# Schizosaccharomyces pombe nsa1 – Ribosome biogenesis protein nsa1

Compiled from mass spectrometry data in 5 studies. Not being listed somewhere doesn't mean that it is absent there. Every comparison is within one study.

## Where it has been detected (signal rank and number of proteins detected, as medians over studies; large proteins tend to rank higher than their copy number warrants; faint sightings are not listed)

• cultured cells; no. 1100 of 3000 (2 studies, 960 to 1200)

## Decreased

• Schizosaccharomyces pombe whole-cell lysates | phosphate-free medium for 4 h vs before starvation | 1.6-fold
• Schizosaccharomyces pombe whole-cell lysates | phosphate-free medium for 8 h vs before starvation | 2-fold
• Schizosaccharomyces pombe whole-cell lysates | phosphate-free medium for 12 h vs before starvation | 2.2-fold
• Schizosaccharomyces pombe whole-cell lysates | phosphate-free medium for 24 h vs before starvation | 2.6-fold

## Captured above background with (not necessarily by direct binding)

• anti-GFP pull-downs from fission yeast cells | Hap2-GFP pull-down vs untagged control | quantified only in Hap2-GFP bait (n=3)
• Protein A pull-downs from Schizosaccharomyces pombe cells | Bin3-Protein A pull-down vs untagged control pull-down | quantified only in Bin3 bait (n=2)